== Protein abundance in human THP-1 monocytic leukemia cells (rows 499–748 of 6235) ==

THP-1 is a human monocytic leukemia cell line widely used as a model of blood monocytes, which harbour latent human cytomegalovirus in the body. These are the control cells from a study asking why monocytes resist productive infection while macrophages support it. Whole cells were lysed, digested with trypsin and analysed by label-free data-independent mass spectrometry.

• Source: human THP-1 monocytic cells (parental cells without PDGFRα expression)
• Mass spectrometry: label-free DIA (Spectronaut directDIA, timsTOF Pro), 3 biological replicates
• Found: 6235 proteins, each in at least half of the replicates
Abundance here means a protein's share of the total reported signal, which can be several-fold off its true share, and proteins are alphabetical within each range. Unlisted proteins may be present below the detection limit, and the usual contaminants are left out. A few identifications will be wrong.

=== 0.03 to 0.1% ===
• ABCE1 (ATP-binding cassette sub-family E member 1) [P61221]
• ACAT2 (Acetyl-CoA acetyltransferase, cytosolic) [Q9BWD1]
• ACO2 (Aconitate hydratase, mitochondrial) [Q99798]
• ACTB (Actin, cytoplasmic 1) [P60709]
• ACTN2 (Alpha-actinin-2) [P35609]
• ALDH9A1 (4-trimethylaminobutyraldehyde dehydrogenase) [P49189]
• ALDOC (Fructose-bisphosphate aldolase C) [P09972]
• ANXA11 (Annexin A11) [P50995]
• AP2M1 (AP-2 complex subunit mu) [Q96CW1]
• ARGLU1 (Arginine and glutamate-rich protein 1) [Q9NWB6]
• ARHGEF2 (Rho guanine nucleotide exchange factor 2) [Q92974]
• ARHGEF6 (Rho guanine nucleotide exchange factor 6) [Q15052]
• ATP2A2 (Sarcoplasmic/endoplasmic reticulum calcium ATPase 2) [P16615]
• ATP5PO (ATP synthase peripheral stalk subunit OSCP, mitochondrial) [P48047]
• CBX3 (Chromobox protein homolog 3) [Q13185]
• CDK1 (Cyclin-dependent kinase 1) [P06493]
• CLEC11A (C-type lectin domain family 11 member A) [Q9Y240]
• CNN2 (Calponin-2) [Q99439]
• CNP (2',3'-cyclic-nucleotide 3'-phosphodiesterase) [P09543]
• COPB1 (Coatomer subunit beta) [P53618]
• COPG1 (Coatomer subunit gamma-1) [Q9Y678]
• CPNE1 (Copine-1) [Q99829]
• CPSF6 (Cleavage and polyadenylation specificity factor subunit 6) [Q16630]
• DNAJA1 (DnaJ homolog subfamily A member 1) [P31689]
• DNAJA2 (DnaJ homolog subfamily A member 2) [O60884]
• DNAJC8 (DnaJ homolog subfamily C member 8) [O75937]
• DNM1 (Dynamin-1) [Q05193]
• DYNC1H1 (Cytoplasmic dynein 1 heavy chain 1) [Q14204]
• ECHS1 (Enoyl-CoA hydratase, mitochondrial) [P30084]
• EDF1 (Endothelial differentiation-related factor 1) [O60869]
• EIF2S2 (Eukaryotic translation initiation factor 2 subunit 2) [P20042]
• EIF3I (Eukaryotic translation initiation factor 3 subunit I) [Q13347]
• EIF4A3 (Eukaryotic initiation factor 4A-III) [P38919]
• EIF5A (Eukaryotic translation initiation factor 5A-1) [P63241]
• EIF6 (Eukaryotic translation initiation factor 6) [P56537]
• ELOC (Elongin-C) [Q15369]
• EPB41L2 (Band 4.1-like protein 2) [O43491]
• ESD (S-formylglutathione hydrolase) [P10768]
• ETF1 (Eukaryotic peptide chain release factor subunit 1) [P62495]
• FARSA (Phenylalanine--tRNA ligase alpha subunit) [Q9Y285]
• FARSB (Phenylalanine--tRNA ligase beta subunit) [Q9NSD9]
• G3BP1 (Ras GTPase-activating protein-binding protein 1) [Q13283]
• GAA (Lysosomal alpha-glucosidase) [P10253]
• GALK1 (Galactokinase) [P51570]
• GFUS (GDP-L-fucose synthase) [Q13630]
• GOT2 (Aspartate aminotransferase, mitochondrial) [P00505]
• HLA-C (HLA class I histocompatibility antigen, C alpha chain) [P10321]
• HMGB1 (High mobility group protein B1) [P09429]
• HNRNPA1 (Heterogeneous nuclear ribonucleoprotein A1) [P09651]
• HPRT1 (Hypoxanthine-guanine phosphoribosyltransferase) [P00492]
• HSD17B10 (3-hydroxyacyl-CoA dehydrogenase type-2) [Q99714]
• HSD17B4 (Peroxisomal multifunctional enzyme type 2) [P51659]
• HYOU1 (Hypoxia up-regulated protein 1) [Q9Y4L1]
• IARS1 (Isoleucine--tRNA ligase, cytoplasmic) [P41252]
• IDH3A (Isocitrate dehydrogenase [NAD] subunit alpha, mitochondrial) [P50213]
• IMMT (MICOS complex subunit MIC60) [Q16891]
• LUC7L2 (Putative RNA-binding protein Luc7-like 2) [Q9Y383]
• LYPLA1 (Acyl-protein thioesterase 1) [O75608]
• MICAL1 ([F-actin]-monooxygenase MICAL1) [Q8TDZ2]
• NAP1L4 (Nucleosome assembly protein 1-like 4) [Q99733]
• NDUFA8 (NADH dehydrogenase [ubiquinone] 1 alpha subcomplex subunit 8) [P51970]
• NNT (NAD(P) transhydrogenase, mitochondrial) [Q13423]
• NOLC1 (Nucleolar and coiled-body phosphoprotein 1) [Q14978]
• NSF (Vesicle-fusing ATPase) [P46459]
• NUP210 (Nuclear pore membrane glycoprotein 210) [Q8TEM1]
• NUP214 (Nuclear pore complex protein Nup214) [P35658]
• PAFAH1B3 (Platelet-activating factor acetylhydrolase IB subunit alpha1) [Q15102]
• PCK2 (Phosphoenolpyruvate carboxykinase [GTP], mitochondrial) [Q16822]
• PCNA (Proliferating cell nuclear antigen) [P12004]
• PGAM1 (Phosphoglycerate mutase 1) [P18669]
• PLD3 (5'-3' exonuclease PLD3) [Q8IV08]
• PPIF (Peptidyl-prolyl cis-trans isomerase F, mitochondrial) [P30405]
• PPP2R1A (Serine/threonine-protein phosphatase 2A 65 kDa regulatory subunit A alpha isoform) [P30153]
• PRDX4 (Peroxiredoxin-4) [Q13162]
• PRPF3 (U4/U6 small nuclear ribonucleoprotein Prp3) [O43395]
• PRPF31 (U4/U6 small nuclear ribonucleoprotein Prp31) [Q8WWY3]
• PSIP1 (PC4 and SFRS1-interacting protein) [O75475]
• PSMC2 (26S proteasome regulatory subunit 7) [P35998]
• PSMC4 (26S proteasome regulatory subunit 6B) [P43686]
• PUF60 (Poly(U)-binding-splicing factor PUF60) [Q9UHX1]
• RAB5C (Ras-related protein Rab-5C) [P51148]
• RAD23B (UV excision repair protein RAD23 homolog B) [P54727]
• RHOA (Transforming protein RhoA) [P61586]
• RHOG (Rho-related GTP-binding protein RhoG) [P84095]
• RPS15 (Small ribosomal subunit protein uS19) [P62841]
• RPS17 (Small ribosomal subunit protein eS17) [P08708]
• RPS27 (Small ribosomal subunit protein eS27) [P42677]
• SDHA (Succinate dehydrogenase [ubiquinone] flavoprotein subunit, mitochondrial) [P31040]
• SEC11A (Signal peptidase complex catalytic subunit SEC11A) [P67812]
• SEC61A1 (Protein transport protein Sec61 subunit alpha isoform 1) [P61619]
• SEC63 (Translocation protein SEC63 homolog) [Q9UGP8]
• SF3A2 (Splicing factor 3A subunit 2) [Q15428]
• SFXN3 (Sideroflexin-3) [Q9BWM7]
• SLC1A5 (Neutral amino acid transporter B(0)) [Q15758]
• SLC25A24 (Mitochondrial adenyl nucleotide antiporter SLC25A24) [Q6NUK1]
• SNRPA1 (U2 small nuclear ribonucleoprotein A') [P09661]
• SNX3 (Sorting nexin-3) [O60493]
• SPCS2 (Signal peptidase complex subunit 2) [Q15005]
• SRM (Spermidine synthase) [P19623]
• SRP68 (Signal recognition particle subunit SRP68) [Q9UHB9]
• SRPRA (Signal recognition particle receptor subunit alpha) [P08240]
• SRPRB (Signal recognition particle receptor subunit beta) [Q9Y5M8]
• SRRT (Serrate RNA effector molecule homolog) [Q9BXP5]
• SRSF2 (Serine/arginine-rich splicing factor 2) [Q01130]
• SUGT1 (Protein SGT1 homolog) [Q9Y2Z0]
• SUPT16H (FACT complex subunit SPT16) [Q9Y5B9]
• TARDBP (TAR DNA-binding protein 43) [Q13148]
• TFG (Protein TFG) [Q92734]
• THOC2 (THO complex subunit 2) [Q8NI27]
• TMED10 (Transmembrane emp24 domain-containing protein 10) [P49755]
• TMEM109 (Voltage-gated monoatomic cation channel TMEM109) [Q9BVC6]
• TOR1AIP1 (Torsin-1A-interacting protein 1) [Q5JTV8]
• TPM4 (Tropomyosin alpha-4 chain) [P67936]
• TUBA4A (Tubulin alpha-4A chain) [P68366]
• U2AF2 (Splicing factor U2AF 65 kDa subunit) [P26368]
• UBA2 (SUMO-activating enzyme subunit 2) [Q9UBT2]
• UBE2M (NEDD8-conjugating enzyme Ubc12) [P61081]
• UGP2 (UTP--glucose-1-phosphate uridylyltransferase) [Q16851]
• VAPA (Vesicle-associated membrane protein-associated protein A) [Q9P0L0]
• VCL (Vinculin) [P18206]
• VPS35 (Vacuolar protein sorting-associated protein 35) [Q96QK1]

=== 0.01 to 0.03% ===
• ADH5 (Alcohol dehydrogenase class-3) [P11766]
• ADRM1 (Proteasomal ubiquitin receptor ADRM1) [Q16186]
• ADSL (Adenylosuccinate lyase) [P30566]
• AIP (AH receptor-interacting protein) [O00170]
• AKR1B1 (Aldo-keto reductase family 1 member B1) [P15121]
• ALG8 (Dolichyl pyrophosphate Glc1Man9GlcNAc2 alpha-1,3-glucosyltransferase) [Q9BVK2]
• ANPEP (Aminopeptidase N) [P15144]
• AP1B1 (AP-1 complex subunit beta-1) [Q10567]
• AP2B1 (AP-2 complex subunit beta) [P63010]
• APEH (Acylamino-acid-releasing enzyme) [P13798]
• ASNS (Asparagine synthetase [glutamine-hydrolyzing]) [P08243]
• ATP5IF1 (ATPase inhibitor, mitochondrial) [Q9UII2]
• BST2 (Bone marrow stromal antigen 2) [Q10589]
• BZW2 (eIF5-mimic protein 1) [Q9Y6E2]
• CAMK2D (Calcium/calmodulin-dependent protein kinase type II subunit delta) [Q13557]
• CAND1 (Cullin-associated NEDD8-dissociated protein 1) [Q86VP6]
• CAPN1 (Calpain-1 catalytic subunit) [P07384]
• CBS (Cystathionine beta-synthase) [P35520]
• CBX5 (Chromobox protein homolog 5) [P45973]
• CCAR2 (Cell cycle and apoptosis regulator protein 2) [Q8N163]
• COLGALT1 (Procollagen galactosyltransferase 1) [Q8NBJ5]
• CORO1C (Coronin-1C) [Q9ULV4]
• CORO7 (Coronin-7) [P57737]
• CRABP1 (Cellular retinoic acid-binding protein 1) [P29762]
• CTSB (Cathepsin B) [P07858]
• CTSZ (Cathepsin Z) [Q9UBR2]
• DBNL (Drebrin-like protein) [Q9UJU6]
• DCPS (m7GpppX diphosphatase) [Q96C86]
• DDT (D-dopachrome decarboxylase) [P30046]
• DDX46 (Probable ATP-dependent RNA helicase DDX46) [Q7L014]
• DDX6 (Probable ATP-dependent RNA helicase DDX6) [P26196]
• DEK (Protein DEK) [P35659]
• DLAT (Dihydrolipoyllysine-residue acetyltransferase component of pyruvate dehydrogenase complex, mitochondrial) [P10515]
• DOCK2 (Dedicator of cytokinesis protein 2) [Q92608]
• DTYMK (Thymidylate kinase) [P23919]
• EEF1A2 (Elongation factor 1-alpha 2) [Q05639]
• EFHD2 (EF-hand domain-containing protein D2) [Q96C19]
• EIF3F (Eukaryotic translation initiation factor 3 subunit F) [O00303]
• EIF3G (Eukaryotic translation initiation factor 3 subunit G) [O75821]
• EIF3H (Eukaryotic translation initiation factor 3 subunit H) [O15372]
• EIF3L (Eukaryotic translation initiation factor 3 subunit L) [Q9Y262]
• ELOB (Elongin-B) [Q15370]
• ELP1 (Elongator complex protein 1) [O95163]
• FH (Fumarate hydratase, mitochondrial) [P07954]
• FKBP3 (Peptidyl-prolyl cis-trans isomerase FKBP3) [Q00688]
• FKBP4 (Peptidyl-prolyl cis-trans isomerase FKBP4) [Q02790]
• GMFG (Glia maturation factor gamma) [O60234]
• GPX1 (Glutathione peroxidase 1) [P07203]
• GRHPR (Glyoxylate reductase/hydroxypyruvate reductase) [Q9UBQ7]
• GSPT1 (Eukaryotic peptide chain release factor GTP-binding subunit ERF3A) [P15170]
• GTF2I (General transcription factor II-I) [P78347]
• HEBP2 (Heme-binding protein 2) [Q9Y5Z4]
• HMGN2 (Non-histone chromosomal protein HMG-17) [P05204]
• HNRNPR (Heterogeneous nuclear ribonucleoprotein R) [O43390]
• IGF2BP2 (Insulin-like growth factor 2 mRNA-binding protein 2) [Q9Y6M1]
• IPO7 (Importin-7) [O95373]
• ISG15 (Ubiquitin-like protein ISG15) [P05161]
• IVD (Isovaleryl-CoA dehydrogenase, mitochondrial) [P26440]
• KARS1 (Lysine--tRNA ligase) [Q15046]
• KPNA2 (Importin subunit alpha-1) [P52292]
• LARS1 (Leucine--tRNA ligase, cytoplasmic) [Q9P2J5]
• LBR (Delta(14)-sterol reductase LBR) [Q14739]
• LMAN1 (Protein ERGIC-53) [P49257]
• LONP1 (Lon protease homolog, mitochondrial) [P36776]
• LRRFIP1 (Leucine-rich repeat flightless-interacting protein 1) [Q32MZ4]
• MAN2B1 (Lysosomal alpha-mannosidase) [O00754]
• MAP4 (Microtubule-associated protein 4) [P27816]
• MAT2A (S-adenosylmethionine synthase isoform type-2) [P31153]
• MEF2D (Myocyte-specific enhancer factor 2D) [Q14814]
• MYO1G (Unconventional myosin-Ig) [B0I1T2]
• NPC2 (NPC intracellular cholesterol transporter 2) [P61916]
• NUCB2 (Nucleobindin-2) [P80303]
• OSTC (Oligosaccharyltransferase complex subunit OSTC) [Q9NRP0]
• P3H1 (Prolyl 3-hydroxylase 1) [Q32P28]
• PAFAH1B2 (Platelet-activating factor acetylhydrolase IB subunit alpha2) [P68402]
• PBK (Lymphokine-activated killer T-cell-originated protein kinase) [Q96KB5]
• PCMT1 (Protein-L-isoaspartate(D-aspartate) O-methyltransferase) [P22061]
• PDHB (Pyruvate dehydrogenase E1 component subunit beta, mitochondrial) [P11177]
• PGGT1B (Geranylgeranyl transferase type-1 subunit beta) [P53609]
• PGP (Glycerol-3-phosphate phosphatase) [A6NDG6]
• PML (Protein PML) [P29590]
• PPA1 (Inorganic pyrophosphatase) [Q15181]
• PPCS (Phosphopantothenate--cysteine ligase) [Q9HAB8]
• PRMT1 (Protein arginine N-methyltransferase 1) [Q99873]
• PRMT5 (Protein arginine N-methyltransferase 5) [O14744]
• PSMC6 (26S proteasome regulatory subunit 10B) [P62333]
• PSMD1 (26S proteasome non-ATPase regulatory subunit 1) [Q99460]
• PSMD12 (26S proteasome non-ATPase regulatory subunit 12) [O00232]
• PSMD14 (26S proteasome non-ATPase regulatory subunit 14) [O00487]
• PSMD2 (26S proteasome non-ATPase regulatory subunit 2) [Q13200]
• PSMD7 (26S proteasome non-ATPase regulatory subunit 7) [P51665]
• RAB10 (Ras-related protein Rab-10) [P61026]
• RANGAP1 (Ran GTPase-activating protein 1) [P46060]
• RBM14 (RNA-binding protein 14) [Q96PK6]
• RNPEP (Aminopeptidase B) [Q9H4A4]
• RPS21 (Small ribosomal subunit protein eS21) [P63220]
• RTN4 (Reticulon-4) [Q9NQC3]
• S100A6 (Protein S100-A6) [P06703]
• SACM1L (Phosphatidylinositol-3-phosphatase SAC1) [Q9NTJ5]
• SAP18 (Histone deacetylase complex subunit SAP18) [O00422]
• SEPTIN2 (Septin-2) [Q15019]
• SEPTIN7 (Septin-7) [Q16181]
• SF3A3 (Splicing factor 3A subunit 3) [Q12874]
• SLC16A3 (Monocarboxylate transporter 4) [O15427]
• SMARCA5 (SWI/SNF-related matrix-associated actin-dependent regulator of chromatin subfamily A member 5) [O60264]
• SMC1A (Structural maintenance of chromosomes protein 1A) [Q14683]
• SNRNP200 (U5 small nuclear ribonucleoprotein 200 kDa helicase) [O75643]
• SNRPD1 (Small nuclear ribonucleoprotein Sm D1) [P62314]
• SRSF5 (Serine/arginine-rich splicing factor 5) [Q13243]
• SRSF9 (Serine/arginine-rich splicing factor 9) [Q13242]
• STT3A (Dolichyl-diphosphooligosaccharide--protein glycosyltransferase subunit STT3A) [P46977]
• STXBP2 (Syntaxin-binding protein 2) [Q15833]
• TAPBP (Tapasin) [O15533]
• THRAP3 (Thyroid hormone receptor-associated protein 3) [Q9Y2W1]
• TMCO1 (Calcium load-activated calcium channel) [Q9UM00]
• TMPO (Lamina-associated polypeptide 2, isoforms beta/gamma) [P42167]
• TNPO1 (Transportin-1) [Q92973]
• TOP1 (DNA topoisomerase 1) [P11387]
• TPP1 (Tripeptidyl-peptidase 1) [O14773]
• TPP2 (Tripeptidyl-peptidase 2) [P29144]
• TSN (Translin) [Q15631]
• TYMP (Thymidine phosphorylase) [P19971]
• UBE2L3 (Ubiquitin-conjugating enzyme E2 L3) [P68036]
• VASP (Vasodilator-stimulated phosphoprotein) [P50552]
• VPS29 (Vacuolar protein sorting-associated protein 29) [Q9UBQ0]
• WAS (Actin nucleation-promoting factor WAS) [P42768]
• WDFY1 (WD repeat and FYVE domain-containing protein 1) [Q8IWB7]
• XRN2 (5'-3' exoribonuclease 2) [Q9H0D6]
• ZFP91 (E3 ubiquitin-protein ligase ZFP91) [Q96JP5]